== SYAP1 (Synapse-associated protein 1) in Bos taurus ==

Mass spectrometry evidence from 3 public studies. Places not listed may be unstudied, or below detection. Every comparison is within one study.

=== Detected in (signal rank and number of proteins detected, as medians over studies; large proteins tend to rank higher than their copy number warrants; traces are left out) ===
granulosa cells	#1400 of 4100 (1 study)
testis	#1800 of 4400 (1 study)
arcuate nucleus	#2600 of 4300 (1 study)